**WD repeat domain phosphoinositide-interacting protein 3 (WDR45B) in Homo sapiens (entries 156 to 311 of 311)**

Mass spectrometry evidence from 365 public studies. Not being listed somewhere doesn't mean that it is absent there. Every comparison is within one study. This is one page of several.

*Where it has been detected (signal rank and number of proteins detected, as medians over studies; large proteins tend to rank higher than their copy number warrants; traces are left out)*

  HT-29 cells	no. 4600 of 9100 (3 studies, 3400 to 5500)
  HEK293 cells	no. 4000 of 7100 (18 studies, middle half 3600 to 4600)
  SKOV3-IP1 cells	no. 3800 of 6300 (1 study)
  SK-N-BE(2)-C cells	no. 3300 of 4700 (1 study)
  breast tumor	no. 3900 of 6700 (1 study)
  iPSC-derived midbrain dopaminergic neurons	no. 4000 of 6800 (2 studies, 3100 to 4800)
  kidney tubulointerstitium	no. 4000 of 6800 (1 study)
  BT-474 cells	no. 3800 of 6100 (3 studies, 3100 to 5000)
  HEK293T cells	no. 4200 of 7500 (12 studies, middle half 3400 to 4700)
  transplanted colon organoids	no. 4000 of 6700 (1 study)
  glioblastoma	no. 4400 of 8300 (2 studies, 2900 to 5900)
  lung	no. 4800 of 9800 (2 studies, 4000 to 5600)
  RKO cells	no. 4000 of 6600 (2 studies, 3800 to 4100)
  U2OS cells	no. 4100 of 7200 (8 studies, middle half 3000 to 4400)
  synovial membrane	no. 4100 of 7000 (1 study)
  KM12SM cells	no. 4000 of 6700 (1 study)
  Ishikawa cells	no. 4000 of 6800 (1 study)
  fibroblasts	no. 4200 of 7300 (3 studies, 3200 to 4200)
  lentoid bodies	no. 4600 of 8700 (1 study)
  luminal progenitor cells	no. 3800 of 5800 (1 study)
  SNU-387 cells	no. 3900 of 6300 (2 studies, 3300 to 4500)
  fibroblasts (Homo sapiens with Murine respirovirus)	no. 4200 of 7300 (1 study)
  U251 cells	no. 4000 of 6600 (2 studies, 3400 to 4600)
  HPAC cells	no. 3900 of 6100 (1 study)
  LNCaP cells	no. 4300 of 7700 (2 studies, 4100 to 4500)
  iPSC-derived endothelial cells	no. 4100 of 6700 (1 study)
  Caco-2 cells (Homo sapiens with Severe acute respiratory syndrome coronavirus 2)	no. 4300 of 7400 (1 study)
  myocardium	no. 3800 of 6000 (1 study)
  Caco-2 cells	no. 4300 of 7400 (1 study)
  KM12L4a cells	no. 3700 of 5600 (1 study)
  MEG-01 cells	no. 4300 of 7400 (1 study)
  AML cells	no. 4100 of 6600 (1 study)
  SW620 cells	no. 4100 of 6800 (3 studies, 3900 to 4400)
  stem cell-derived cerebral organoids	no. 3800 of 5600 (1 study)
  embryoid bodies	no. 4900 of 9500 (1 study)
  Jurkat cells	no. 4400 of 7500 (4 studies, 3600 to 5600)
  Merkel cell carcinoma xenograft tumor (Homo sapiens with Mus musculus)	no. 5200 of 11000 (1 study)
  HCCLM3 cells	no. 3900 of 5800 (1 study)
  jejunal enteroids	no. 4200 of 6700 (1 study)
  HMC3 cells	no. 4600 of 8100 (2 studies, 4000 to 5100)
  adrenal gland	no. 4100 of 6300 (1 study)
  QBI-293 cells	no. 4300 of 7000 (1 study)
  MEL202 R625G-DEG cells	no. 4600 of 7900 (1 study)
  cultured cancer cells	no. 4700 of 8300 (1 study)
  HepG2 cells	no. 4500 of 7800 (11 studies, middle half 3900 to 4900)
  A549 cells (Homo sapiens with Human adenovirus C serotype 5)	no. 3800 of 5600 (1 study)
  N/TERT-1 keratinocytes	no. 4300 of 6900 (1 study)
  colon goblet cells	no. 4300 of 6800 (1 study)
  differentiated neural progenitor cells	no. 4000 of 5900 (1 study)
  A375 cells	no. 4100 of 6200 (3 studies, 4000 to 4900)
  OVCAR-3 cells	no. 4800 of 8700 (2 studies, 4800 to 4900)
  HFFF-TERT fibroblasts (Homo sapiens with Vaccinia virus)	no. 4400 of 6900 (2 studies, 3500 to 5200)
  MV4-11 cells	no. 4500 of 7400 (3 studies, 4100 to 5200)
  SK-N-BE(2) cells	no. 4600 of 7600 (1 study)
  iPSC-derived neurons	no. 4500 of 7500 (4 studies, 4000 to 4700)
  colorectal cancer organoids	no. 4200 of 6300 (2 studies, 4000 to 4400)
  embryonic stem cells	no. 4500 of 7200 (5 studies, 2100 to 5100)
  HFFF-TERT fibroblasts	no. 4400 of 6900 (2 studies, 3500 to 5300)
  jejunal mucosa	no. 4300 of 6400 (1 study)
  SNU-423 cells	no. 4300 of 6600 (1 study)
  medulloblastoma	no. 4800 of 8200 (1 study)
  SU.86.86 cells	no. 4800 of 7900 (1 study)
  HFFF2 cells (Homo sapiens with Human betaherpesvirus 5)	no. 4400 of 6800 (1 study)
  WM239A cells	no. 4500 of 7200 (1 study)
  pericytes	no. 4300 of 6500 (1 study)
  medulloblastoma tumor	no. 4900 of 8300 (1 study)
  KM12C cells	no. 4400 of 6800 (1 study)
  MM.1S cells	no. 4500 of 7000 (3 studies, 4500 to 4900)
  EBC-1 cells	no. 4600 of 7100 (1 study)
  iPSC-derived neuronal cells	no. 4800 of 7600 (1 study)
  microglia	no. 4600 of 7200 (1 study)
  DLD-1 cells	no. 5300 of 9300 (2 studies, 4600 to 5900)
  MCF10A cells	no. 4700 of 7400 (3 studies, 3500 to 5800)
  NCI-H1568 cells	no. 4700 of 7200 (1 study)
  head and neck squamous cell carcinoma tumor	no. 5300 of 9200 (1 study)
  pericytes (Homo sapiens with Human immunodeficiency virus 1 with Severe acute respiratory syndrome coronavirus 2)	no. 4500 of 6500 (1 study)
  iPSC-derived macrophages	no. 5300 of 9100 (1 study)
  H441 cells	no. 4900 of 7700 (2 studies, 4600 to 5200)
  22Rv1 cells	no. 4600 of 6700 (3 studies, 2800 to 4600)
  PSN1 cells	no. 5300 of 8900 (1 study)
  H1299 cells	no. 4900 of 7500 (2 studies, 4700 to 5000)
  TT cells	no. 5000 of 8100 (1 study)
  KYSE-270 cells	no. 5100 of 8300 (1 study)
  brain endothelial cells	no. 5200 of 8500 (1 study)
  pancreatic islets	no. 4700 of 6900 (1 study)
  metastatic pancreatic ductal adenocarcinoma tumor	no. 4800 of 7000 (1 study)
  gastric cancer cell lines	no. 5000 of 7500 (1 study)
  HMy2.C1R cells	no. 5100 of 7700 (1 study)
  renal proximal tubular epithelial cells	no. 5000 of 7500 (1 study)
  BT-549 cells	no. 5000 of 7500 (1 study)
  lung endothelial cells	no. 5400 of 8500 (1 study)
  BE(2)-C cells	no. 5000 of 7400 (1 study)
  MD55A3 cells	no. 5100 of 7700 (1 study)
  HT-1080 cells	no. 5400 of 8500 (2 studies, 5200 to 5600)
  cardiac endothelial cells	no. 5400 of 8400 (1 study)
  renal proximal tubular epithelial cells (Homo sapiens with BK polyomavirus)	no. 5200 of 7500 (1 study)
  liver endothelial cells	no. 5500 of 8400 (1 study)
  kidney endothelial cells	no. 5500 of 8500 (1 study)
  endothelial colony forming cells	no. 5500 of 8300 (1 study)
  hippocampal graft (Homo sapiens with Mus musculus)	no. 5300 of 7600 (1 study)
  blood outgrowth endothelial cells	no. 5500 of 8300 (1 study)
  SW1463 cells	no. 5600 of 8600 (1 study)
  aortic endothelial cells	no. 5600 of 8600 (1 study)
  prostate cancer cells	no. 6000 of 9600 (1 study)
  lymphoma cell lines	no. 5900 of 9100 (1 study)
  NALM-6 cells	no. 5600 of 8100 (1 study)

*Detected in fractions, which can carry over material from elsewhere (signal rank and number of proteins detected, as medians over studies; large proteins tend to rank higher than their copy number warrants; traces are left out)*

  U2OS cells, mitochondrial membranes	no. 660 of 3600 (1 study)
  SW480 cells, culture medium	no. 1200 of 5100 (1 study)
  LS1034 cells, culture medium	no. 1300 of 5700 (1 study)

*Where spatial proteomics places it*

  cytosol, including cytoskeleton (UniProt gives preautophagosomal structure and lysosome)	NCI-H322 cells, U251 cells

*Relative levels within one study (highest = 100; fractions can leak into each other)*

  MDA-MB-231 cells 100, HCC2157 cells 88, HCC1599 cells 82, MDA-MB-468 cells 71, down to HCC1937 cells 48
  COR-L24 cells 100, SU.86.86 cells 26, TT cells 23, KYSE-270 cells 21
  HLE cells 100, PLC/PRF/5 cells 54, HLF cells 47, SNU-182 cells 47, down to Hep3B cells 11
  LPS141 cells 100, SK-MEL-2 cells 63, A431 cells 58, MCF7 cells 54, down to K562 cells 24

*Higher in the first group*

  human Calu-3 cells; SARS-CoV-2 infection (24 h) vs mock: 1.3x (n=3)
  microdissected parenchymal regions of pancreas from pancreatic ductal adenocarcinoma patients; neoplastic parenchyma vs histologically healthy acinar parenchyma: 4.2x (n=9)
  human HCC827 lung adenocarcinoma cells; gefitinib-resistant HCC827/GR vs parental HCC827: 1.6x (n=3)
  human LNCaP prostate cancer cells vs human RWPE-1 benign prostate epithelial cells; LNCaP prostate cancer cells vs benign RWPE-1 cells, both in MEM: 1.5x (n=3)
  human PaTu-8902 pancreatic cancer cells; 500 nM brequinar (7 days) vs DMSO: 1.4x (n=3)
  human PaTu-8902 pancreatic cancer cells; 5 uM brequinar (7 days) vs DMSO: 1.4x (n=3)
  human ReNcell neural stem cells differentiated into neurons; day 8 vs day 0 of neuronal induction, 2D culture: 1.4x (n=2)
  human ReNcell neural stem cells differentiated into neurons; day 18 vs day 0 of neuronal induction, 2D culture: 1.5x (n=2)
  human SW1222 colorectal cancer cells; hypoxia vs normoxia, both at pH 6.4: 2.8x (n=3)
  PMA-differentiated human THP-1 macrophages vs human THP-1 cells; PMA-differentiated M0 macrophages vs undifferentiated THP-1 monocytes: 1.6x (n=3)
  human WI-38 fibroblast cells; aging vs control: 1.5x

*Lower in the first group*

  human HCT116 cells; indisulam (24 h) vs DMSO: 1.7x (n=6)
  human Huh7 hepatoma cells; MERS-CoV infection (24 h) vs mock: 1.3x (n=3)
  human iPSC-derived cells carrying doxycycline-inducible NGN2, cultured feeder-free; day 7 of neuronal induction vs undifferentiated iPSCs: 1.8x (n=3)
  human iPSC-derived cells carrying doxycycline-inducible NGN2, cultured feeder-free; day 14 of neuronal induction vs undifferentiated iPSCs: 1.7x (n=3)
  human induced pluripotent stem cells 201B7 vs human dermal fibroblasts HDF1388 in culture; iPSC 201B7 vs parental dermal fibroblasts: 2.7x (n=3)
  human KOLF2.1J iPSCs differentiated into neurons in culture; day 7 of neuronal differentiation vs undifferentiated iPSCs: 1.8x (n=5)
  human KOLF2.1J iPSCs differentiated into neurons in culture; day 10 of neuronal differentiation vs undifferentiated iPSCs: 2.2x (n=5)
  human KOLF2.1J iPSCs differentiated into neurons in culture; day 14 of neuronal differentiation vs undifferentiated iPSCs: 2.3x (n=5)
  human Ff-I01 iPSCs differentiated into hepatocyte-like cells in 2D culture; day 7 of differentiation vs day 0 iPSCs: 1.5x (n=3)
  human Ff-I01 iPSCs differentiated into hepatocyte-like cells in 2D culture; day 11 of differentiation vs day 0 iPSCs: 1.3x (n=3)
  human jejunal enteroids derived from adult stem cells; apical-out suspension culture vs Matrigel culture, both in differentiation medium for 6 days: 2x (n=4)
  human LNCaP cells; compound T (48 h) vs DMSO: 1.9x (n=3)
  primary human myotubes differentiated in culture from skeletal muscle myoblasts in serum-free medium; day 10 vs day 1 of differentiation, without IGF1: 1.8x (n=4)
  human SH-SY5Y neuroblastoma cells; retinoic acid then retinoic acid plus TPA in 10% FBS for 6 days vs undifferentiated: 1.9x (n=3)
  human SH-SY5Y neuroblastoma cells; retinoic acid then retinoic acid plus TPA in 3% FBS for 6 days vs undifferentiated: 1.7x (n=3)
  human WPMY-1 prostate stromal cells; miR-141 overexpression vs scrambled control: 1.7x (n=3)

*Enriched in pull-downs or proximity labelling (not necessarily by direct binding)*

  glutathione-Sepharose pull-downs from human 293T cell lysate; GST-Spike tail (1237-1273) pull-down vs GST alone: quantified only in Full tail (n=3)
  GFP-Trap pull-downs from human HEK293 cells overexpressing EGFP-tagged constructs; EGFP-MAST1 truncation mast27 pull-down vs EGFP alone: quantified only in MAST1 trunc 27 (n=3)
  GFP-Trap pull-downs from human HEK293 cells overexpressing EGFP-tagged constructs; EGFP-MAST1 truncation mast116 pull-down vs EGFP alone: quantified only in MAST1 trunc 116 (n=3)
  streptavidin pull-downs of APEX2-biotinylated proteins from human HEK293T cells; endosome APEX2 (2xFYVE) vs cytosolic APEX2 (NES): 20x (n=3)
  streptavidin pull-downs of APEX2-biotinylated proteins from human HEK293T cells; late endosome/lysosome APEX2 (LAMTOR1) vs cytosolic APEX2 (NES): 8.9x (n=3)
  primary high-grade serous ovarian cancer cells derived from patient ascites and cultured ex vivo; 3D spheres enriched for cancer stem cells vs adherent 2D culture: 4.6x (n=10)

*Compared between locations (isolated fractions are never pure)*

  Homo sapiens CD4+ T cells; nucleus vs cytosol, resting cells: 2.3x lower (n=3)
  Homo sapiens CD4+ T cells; membrane/organelle fraction vs cytosol, resting cells: 1.4x lower (n=3)
  Homo sapiens; HCT116 vs HCT15 cells, both with BSA vehicle: 1.5x higher (n=6)
  Homo sapiens; HepG2 cells vs PH5CH hepatocytes: 1.9x higher (n=3)
  Homo sapiens; HLE cells vs PH5CH hepatocytes: 4.4x higher (n=3)
  Homo sapiens; ductal organoids vs exocrine tissue: quantified only in Ductal organoids (n=2)

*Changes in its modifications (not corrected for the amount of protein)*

  K206 ubiquitination (diGly remnant on lysine) (Q5MNZ6): human SH-SY5Y cells; CCNF knockout vs wild type: 1.6x lower (n=4)
  K278 acetylation (Q5MNZ6): human HAP1 cells; MS-275 (3 µM, 24 h) vs untreated: 1.4x higher (n=3)